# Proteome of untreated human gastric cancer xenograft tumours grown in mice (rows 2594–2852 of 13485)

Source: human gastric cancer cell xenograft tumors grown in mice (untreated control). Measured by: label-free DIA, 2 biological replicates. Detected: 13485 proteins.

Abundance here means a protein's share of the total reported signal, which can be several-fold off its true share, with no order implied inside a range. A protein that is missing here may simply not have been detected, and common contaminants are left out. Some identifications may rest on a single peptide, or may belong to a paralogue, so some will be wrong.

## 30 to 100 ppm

| Symbol | Description | Matched species |
| --- | --- | --- |
| AARS2 | Alanine--tRNA ligase, mitochondrial | Homo sapiens |
| ABCF2 | ATP-binding cassette sub-family F member 2 | Homo sapiens |
| Acat1 | Acetyl-CoA acetyltransferase, mitochondrial | Mus musculus |
| ACOX1 | Peroxisomal acyl-coenzyme A oxidase 1 | Homo sapiens |
| ACSL3 | Fatty acid CoA ligase Acsl3 | Homo sapiens |
| Aimp1 | Aminoacyl tRNA synthase complex-interacting multifunctional protein 1 | Mus musculus |
| ALCAM | CD166 antigen | Homo sapiens |
| ALDH6A1 | Methylmalonate-semialdehyde/malonate-semialdehyde dehydrogenase [acylating], mitochondrial | Homo sapiens |
| ANKMY2 | Ankyrin repeat and MYND domain-containing protein 2 | Homo sapiens |
| ANKS1A | Ankyrin repeat and SAM domain-containing protein 1A | Homo sapiens |
| Anpep | Aminopeptidase N | Mus musculus |
| Ap2a2 | AP-2 complex subunit alpha-2 | Mus musculus |
| APOL2 | Apolipoprotein L2 | Homo sapiens |
| APPL1 | DCC-interacting protein 13-alpha | Homo sapiens |
| ARFGAP1 | ADP-ribosylation factor GTPase-activating protein 1 | Homo sapiens |
| ARHGAP17 | Rho GTPase-activating protein 17 | Homo sapiens |
| ATF7IP | Activating transcription factor 7-interacting protein 1 | Homo sapiens |
| Atp2b1 | Plasma membrane calcium-transporting ATPase 1 | Mus musculus |
| Atp5pb | ATP synthase peripheral stalk subunit b, mitochondrial | Mus musculus |
| AUP1 | Lipid droplet-regulating VLDL assembly factor AUP1 | Homo sapiens |
| Bin1 | Myc box-dependent-interacting protein 1 | Mus musculus |
| BLTP3B | Bridge-like lipid transfer protein family member 3B | Homo sapiens |
| BRD4 | Bromodomain-containing protein 4 | Homo sapiens |
| BUD23 | 18S rRNA (guanine-N(7))-methyltransferase | Homo sapiens |
| C1qc | Complement C1q subcomponent subunit C | Mus musculus |
| CALCOCO2 | Calcium-binding and coiled-coil domain-containing protein 2 | Homo sapiens |
| CAP2 | Adenylyl cyclase-associated protein 2 | Homo sapiens |
| Capza1 | F-actin-capping protein subunit alpha-1 | Mus musculus |
| CARMIL1 | F-actin-uncapping protein LRRC16A | Homo sapiens |
| Cat | Catalase | Mus musculus |
| CBX5 | Chromobox protein homolog 5 | Homo sapiens |
| CCAR2 | Cell cycle and apoptosis regulator protein 2 | Homo sapiens |
| CD151 | CD151 antigen | Homo sapiens |
| Cd44 | CD44 antigen | Mus musculus |
| Cd68 | Macrosialin | Mus musculus |
| Cdipt | CDP-diacylglycerol--inositol 3-phosphatidyltransferase | Mus musculus |
| CEP170 | Centrosomal protein of 170 kDa | Homo sapiens |
| Cfd | Complement factor D | Mus musculus |
| CFDP1 | Craniofacial development protein 1 | Homo sapiens |
| CGGBP1 | CGG triplet repeat-binding protein 1 | Homo sapiens |
| CHLSN | Protein cholesin | Homo sapiens |
| CHMP3 | Charged multivesicular body protein 3 | Homo sapiens |
| CHMP4A | Charged multivesicular body protein 4a | Homo sapiens |
| CIAPIN1 | Anamorsin | Homo sapiens |
| CLUH | Clustered mitochondria protein homolog | Homo sapiens |
| Cmpk1 | UMP-CMP kinase | Mus musculus |
| CMTR1 | Cap-specific mRNA (nucleoside-2'-O-)-methyltransferase 1 | Homo sapiens |
| CNOT3 | CCR4-NOT transcription complex subunit 3 | Homo sapiens |
| Col14a1 | Collagen alpha-1(XIV) chain | Mus musculus |
| COL2A1 | Collagen alpha-1(II) chain | Homo sapiens |
| Col3a1 | Collagen alpha-1(III) chain | Mus musculus |
| Col4a1 | Collagen alpha-1(IV) chain | Mus musculus |
| Col5a1 | Collagen alpha-1(V) chain | Mus musculus |
| Cox6c | Cytochrome c oxidase subunit 6C | Mus musculus |
| Cpn2 | Carboxypeptidase N subunit 2 | Mus musculus |
| CPT2 | Carnitine O-palmitoyltransferase 2, mitochondrial | Homo sapiens |
| CSPG4 | Chondroitin sulfate proteoglycan 4 | Homo sapiens |
| CSTF1 | Cleavage stimulation factor subunit 1 | Homo sapiens |
| Dab2 | Disabled homolog 2 | Mus musculus |
| DCTN4 | Dynactin subunit 4 | Homo sapiens |
| DCXR | L-xylulose reductase | Homo sapiens |
| DDAH2 | Putative hydrolase DDAH2 | Homo sapiens |
| DEGS1 | Sphingolipid delta(4)-desaturase DES1 | Homo sapiens |
| DIDO1 | Death-inducer obliterator 1 | Homo sapiens |
| DNPEP | Aspartyl aminopeptidase | Homo sapiens |
| DOCK11 | Dedicator of cytokinesis protein 11 | Homo sapiens |
| Dpysl2 | Dihydropyrimidinase-related protein 2 | Mus musculus |
| Ech1 | Delta(3,5)-Delta(2,4)-dienoyl-CoA isomerase, mitochondrial | Mus musculus |
| Eif3a | Eukaryotic translation initiation factor 3 subunit A | Mus musculus |
| EIPR1 | EARP and GARP complex-interacting protein 1 | Homo sapiens |
| ELAC2 | Zinc phosphodiesterase ELAC protein 2 | Homo sapiens |
| EMC7 | Endoplasmic reticulum membrane protein complex subunit 7 | Homo sapiens |
| EML3 | Echinoderm microtubule-associated protein-like 3 | Homo sapiens |
| Entpd1 | Ectonucleoside triphosphate diphosphohydrolase 1 | Mus musculus |
| EPG5 | Ectopic P granules protein 5 homolog | Homo sapiens |
| ESYT2 | Extended synaptotagmin-2 | Homo sapiens |
| Exosc4 | Exosome complex component RRP41 | Mus musculus |
| EXT2 | Exostosin-2 | Homo sapiens |
| FAM210A | Protein FAM210A | Homo sapiens |
| FH | Fumarate hydratase, mitochondrial | Homo sapiens |
| FLOT2 | Flotillin-2 | Homo sapiens |
| FMC1 | Protein FMC1 homolog | Homo sapiens |
| FXR2 | RNA-binding protein FXR2 | Homo sapiens |
| Gatd3 | Glutamine amidotransferase-like class 1 domain-containing protein 3, mitochondrial | Mus musculus |
| GCLM | Glutamate--cysteine ligase regulatory subunit | Homo sapiens |
| GEMIN4 | Gem-associated protein 4 | Homo sapiens |
| GFUS | GDP-L-fucose synthase | Homo sapiens |
| GINS3 | DNA replication complex GINS protein PSF3 | Homo sapiens |
| GLB1 | Beta-galactosidase | Homo sapiens |
| GMPPB | Mannose-1-phosphate guanylyltransferase catalytic subunit beta | Homo sapiens |
| GNAI2 | Guanine nucleotide-binding protein G(i) subunit alpha-2 | Homo sapiens |
| GNL3 | Guanine nucleotide-binding protein-like 3 | Homo sapiens |
| GON7 | EKC/KEOPS complex subunit GON7 | Homo sapiens |
| GRIPAP1 | GRIP1-associated protein 1 | Homo sapiens |
| GRSF1 | G-rich sequence factor 1 | Homo sapiens |
| Hadha | Trifunctional enzyme subunit alpha, mitochondrial | Mus musculus |
| HCCS | Holocytochrome c-type synthase | Homo sapiens |
| Hck | Tyrosine-protein kinase HCK | Mus musculus |
| Hcls1 | Hematopoietic lineage cell-specific protein | Mus musculus |
| HDDC2 | 5'-deoxynucleotidase HDDC2 | Homo sapiens |
| HIRIP3 | HIRA-interacting protein 3 | Homo sapiens |
| Hmox1 | Heme oxygenase 1 | Mus musculus |
| HNRNPCL3/HNRNPCL1/HNRNPCL4 | Heterogeneous nuclear ribonucleoprotein C-like 3 | Homo sapiens |
| Hsph1 | Heat shock protein 105 kDa | Mus musculus |
| IFIH1 | Interferon-induced helicase C domain-containing protein 1 | Homo sapiens |
| IFIT1 | Antiviral innate immune response effector IFIT1 | Homo sapiens |
| Ifitm3 | Interferon-induced transmembrane protein 3 | Mus musculus |
| ITGA6 | Integrin alpha-6 | Homo sapiens |
| Kgd4 | Alpha-ketoglutarate dehydrogenase component 4 | Mus musculus |
| KRI1 | Protein KRI1 homolog | Homo sapiens |
| L3HYPDH | Trans-3-hydroxy-L-proline dehydratase | Homo sapiens |
| LAMA1 | Laminin subunit alpha-1 | Homo sapiens |
| LAMC1 | Laminin subunit gamma-1 | Homo sapiens |
| LANCL2 | LanC-like protein 2 | Homo sapiens |
| LAS1L | Ribosomal biogenesis protein LAS1L | Homo sapiens |
| LIG3 | DNA ligase 3 | Homo sapiens |
| LIN54 | Protein lin-54 homolog | Homo sapiens |
| LIN9 | Protein lin-9 homolog | Homo sapiens |
| LRRC40 | Leucine-rich repeat-containing protein 40 | Homo sapiens |
| LRSAM1 | E3 ubiquitin-protein ligase LRSAM1 | Homo sapiens |
| LYRM4 | LYR motif-containing protein 4 | Homo sapiens |
| MAP3K3 | Mitogen-activated protein kinase kinase kinase 3 | Homo sapiens |
| MAP7D3 | MAP7 domain-containing protein 3 | Homo sapiens |
| MAPK12 | Mitogen-activated protein kinase 12 | Homo sapiens |
| Mapk3 | Mitogen-activated protein kinase 3 | Mus musculus |
| MAPKAPK2 | MAP kinase-activated protein kinase 2 | Homo sapiens |
| MDN1 | Midasin | Homo sapiens |
| ME2 | NAD-dependent malic enzyme, mitochondrial | Homo sapiens |
| MEAK7 | MTOR-associated protein MEAK7 | Homo sapiens |
| MED24 | Mediator of RNA polymerase II transcription subunit 24 | Homo sapiens |
| MELTF | Melanotransferrin | Homo sapiens |
| METTL17 | Ribosome assembly protein METTL17, mitochondrial | Homo sapiens |
| MGST3 | Glutathione S-transferase 3, mitochondrial | Homo sapiens |
| Mpp1 | 55 kDa erythrocyte membrane protein | Mus musculus |
| MRC2 | C-type mannose receptor 2 | Homo sapiens |
| MRPL4 | Large ribosomal subunit protein uL4m | Homo sapiens |
| MSH6 | DNA mismatch repair protein Msh6 | Homo sapiens |
| MTMR11 | Myotubularin-related protein 11 | Homo sapiens |
| Mtmr9 | Myotubularin-related protein 9 | Mus musculus |
| MXRA7 | Matrix-remodeling-associated protein 7 | Homo sapiens |
| Myh11 | Myosin-11 | Mus musculus |
| MYO5B | Unconventional myosin-Vb | Homo sapiens |
| NAE1 | NEDD8-activating enzyme E1 regulatory subunit | Homo sapiens |
| NCLN | BOS complex subunit NCLN | Homo sapiens |
| NDUFA4 | Cytochrome c oxidase subunit NDUFA4 | Homo sapiens |
| NDUFA9 | NADH dehydrogenase [ubiquinone] 1 alpha subcomplex subunit 9, mitochondrial | Homo sapiens |
| Ndufab1 | Acyl carrier protein, mitochondrial | Mus musculus |
| NDUFS5 | NADH dehydrogenase [ubiquinone] iron-sulfur protein 5 | Homo sapiens |
| Nfu1 | NFU1 iron-sulfur cluster scaffold homolog, mitochondrial | Mus musculus |
| NIP7 | 60S ribosome subunit biogenesis protein NIP7 homolog | Homo sapiens |
| NIPSNAP1 | Protein NipSnap homolog 1 | Homo sapiens |
| NIT2 | Omega-amidase NIT2 | Homo sapiens |
| NRBP1 | Nuclear receptor-binding protein | Homo sapiens |
| NT5C | 5'(3')-deoxyribonucleotidase, cytosolic type | Homo sapiens |
| Nt5c | 5'(3')-deoxyribonucleotidase, cytosolic type | Mus musculus |
| NUDCD2 | NudC domain-containing protein 2 | Homo sapiens |
| NUDT1 | Oxidized purine nucleoside triphosphate hydrolase | Homo sapiens |
| Numa1 | Nuclear mitotic apparatus protein 1 | Mus musculus |
| NUP43 | Nucleoporin Nup43 | Homo sapiens |
| P01801 | Ig heavy chain V-III region J606 | Mus musculus |
| P3H1 | Prolyl 3-hydroxylase 1 | Homo sapiens |
| Pde12 | 2',5'-phosphodiesterase 12 | Mus musculus |
| PDE5A | cGMP-specific 3',5'-cyclic phosphodiesterase | Homo sapiens |
| PDLIM5 | PDZ and LIM domain protein 5 | Homo sapiens |
| PDXK | Pyridoxal kinase | Homo sapiens |
| Pelo | Protein pelota homolog | Mus musculus |
| PES1 | Pescadillo homolog | Homo sapiens |
| PGP | Glycerol-3-phosphate phosphatase | Homo sapiens |
| PKN2 | Serine/threonine-protein kinase N2 | Homo sapiens |
| PLEKHH3 | Pleckstrin homology domain-containing family H member 3 | Homo sapiens |
| PLGRKT | Plasminogen receptor (KT) | Homo sapiens |
| PLXNA3 | Plexin-A3 | Homo sapiens |
| PMPCB | Mitochondrial-processing peptidase subunit beta | Homo sapiens |
| POLDIP2 | Polymerase delta-interacting protein 2 | Homo sapiens |
| POLR1E | DNA-directed RNA polymerase I subunit RPA49 | Homo sapiens |
| Polr2e | DNA-directed RNA polymerases I, II, and III subunit RPABC1 | Mus musculus |
| PPP2R5C | Serine/threonine-protein phosphatase 2A 56 kDa regulatory subunit gamma isoform | Homo sapiens |
| PPP3CB | Serine/threonine-protein phosphatase 2B catalytic subunit beta isoform | Homo sapiens |
| PPP4R2 | Serine/threonine-protein phosphatase 4 regulatory subunit 2 | Homo sapiens |
| PPP5C | Serine/threonine-protein phosphatase 5 | Homo sapiens |
| PRKRA | Interferon-inducible double-stranded RNA-dependent protein kinase activator A | Homo sapiens |
| Psmb1 | Proteasome subunit beta type-1 | Mus musculus |
| Psmb9 | Proteasome subunit beta type-9 | Mus musculus |
| PSPC1 | Paraspeckle component 1 | Homo sapiens |
| PTGES2 | Prostaglandin E synthase 2 | Homo sapiens |
| RAB22A | Ras-related protein Rab-22A | Homo sapiens |
| RAB32 | Ras-related protein Rab-32 | Homo sapiens |
| RAB33B | Ras-related protein Rab-33B | Homo sapiens |
| RAB3GAP2 | Rab3 GTPase-activating protein non-catalytic subunit | Homo sapiens |
| RAD21 | Double-strand-break repair protein rad21 homolog | Homo sapiens |
| RAI14 | Ankycorbin | Homo sapiens |
| RARS2 | Probable arginine--tRNA ligase, mitochondrial | Homo sapiens |
| RASA1 | Ras GTPase-activating protein 1 | Homo sapiens |
| RB1 | Retinoblastoma-associated protein | Homo sapiens |
| RBBP5 | Retinoblastoma-binding protein 5 | Homo sapiens |
| Rbp1 | Retinol-binding protein 1 | Mus musculus |
| Rcn3 | Reticulocalbin-3 | Mus musculus |
| Reep5 | Receptor expression-enhancing protein 5 | Mus musculus |
| RFC3 | Replication factor C subunit 3 | Homo sapiens |
| Rmdn1 | Regulator of microtubule dynamics protein 1 | Mus musculus |
| Rnf114 | E3 ubiquitin-protein ligase RNF114 | Mus musculus |
| Rpl9 | Large ribosomal subunit protein uL6 | Mus musculus |
| Rps3 | Small ribosomal subunit protein uS3 | Mus musculus |
| RPS6KA1 | Ribosomal protein S6 kinase alpha-1 | Homo sapiens |
| RPS6KB1 | Ribosomal protein S6 kinase beta-1 | Homo sapiens |
| RRAGC | Ras-related GTP-binding protein C | Homo sapiens |
| RTCA | RNA 3'-terminal phosphate cyclase | Homo sapiens |
| SART1 | U4/U6.U5 tri-snRNP-associated protein 1 | Homo sapiens |
| SCAF8 | SR-related and CTD-associated factor 8 | Homo sapiens |
| SCAMP3 | Secretory carrier-associated membrane protein 3 | Homo sapiens |
| SEL1L | Protein sel-1 homolog 1 | Homo sapiens |
| SEPTIN6 | Septin-6 | Homo sapiens |
| Serpina3n | Serine protease inhibitor A3N | Mus musculus |
| Sgpl1 | Sphingosine-1-phosphate lyase 1 | Mus musculus |
| SGPL1 | Sphingosine-1-phosphate lyase 1 | Homo sapiens |
| SIGMAR1 | Sigma non-opioid intracellular receptor 1 | Homo sapiens |
| Slc3a2 | Amino acid transporter heavy chain SLC3A2 | Mus musculus |
| SLC4A1AP | Kanadaptin | Homo sapiens |
| SMARCA1 | SWI/SNF-related matrix-associated actin-dependent regulator of chromatin subfamily A member 1 | Homo sapiens |
| SMC6 | Structural maintenance of chromosomes protein 6 | Homo sapiens |
| SMG1 | Serine/threonine-protein kinase SMG1 | Homo sapiens |
| SNX1 | Sorting nexin-1 | Homo sapiens |
| SNX4 | Sorting nexin-4 | Homo sapiens |
| SPCS1 | Signal peptidase complex subunit 1 | Homo sapiens |
| SPEN | Msx2-interacting protein | Homo sapiens |
| SRGAP2 | SLIT-ROBO Rho GTPase-activating protein 2 | Homo sapiens |
| ST7 | Suppressor of tumorigenicity 7 protein | Homo sapiens |
| STAT5B | Signal transducer and activator of transcription 5B | Homo sapiens |
| Stoml2 | Stomatin-like protein 2, mitochondrial | Mus musculus |
| STRN | Striatin | Homo sapiens |
| Sucla2 | Succinate--CoA ligase [ADP-forming] subunit beta, mitochondrial | Mus musculus |
| SUPV3L1 | ATP-dependent RNA helicase SUPV3L1, mitochondrial | Homo sapiens |
| SYAP1 | Synapse-associated protein 1 | Homo sapiens |
| TACO1 | Translational activator of cytochrome c oxidase 1 | Homo sapiens |
| TBL1X | F-box-like/WD repeat-containing protein TBL1X | Homo sapiens |
| TERF2IP | Telomeric repeat-binding factor 2-interacting protein 1 | Homo sapiens |
| TIPRL | TIP41-like protein | Homo sapiens |
| TJP1 | Tight junction protein 1 | Homo sapiens |
| TLN2 | Talin-2 | Homo sapiens |
| TMEM205 | Transmembrane protein 205 | Homo sapiens |
| Toe1 | Target of EGR1 protein 1 | Mus musculus |
| TRIOBP | TRIO and F-actin-binding protein | Homo sapiens |
| TRMT6 | tRNA (adenine(58)-N(1))-methyltransferase non-catalytic subunit TRM6 | Homo sapiens |
| TSR1 | Pre-rRNA-processing protein TSR1 homolog | Homo sapiens |
| TXNDC15 | Thioredoxin domain-containing protein 15 | Homo sapiens |
| UBE3C | Ubiquitin-protein ligase E3C | Homo sapiens |
| UBL7 | Ubiquitin-like protein 7 | Homo sapiens |
| UCHL5 | Ubiquitin carboxyl-terminal hydrolase isozyme L5 | Homo sapiens |
| UQCC2 | Ubiquinol-cytochrome c reductase complex assembly factor 2 | Homo sapiens |
| VCPIP1 | Deubiquitinating protein VCPIP1 | Homo sapiens |
| VPS72 | Vacuolar protein sorting-associated protein 72 homolog | Homo sapiens |
| Wars1 | Tryptophan--tRNA ligase, cytoplasmic | Mus musculus |
| WDR3 | WD repeat-containing protein 3 | Homo sapiens |
| WDR75 | WD repeat-containing protein 75 | Homo sapiens |
| WNK1 | Serine/threonine-protein kinase WNK1 | Homo sapiens |
| YARS2 | Tyrosine--tRNA ligase, mitochondrial | Homo sapiens |
| ZC3H14 | Zinc finger CCCH domain-containing protein 14 | Homo sapiens |
| ZC3HAV1 | Zinc finger CCCH-type antiviral protein 1 | Homo sapiens |
| ZMYM1 | Zinc finger MYM-type protein 1 | Homo sapiens |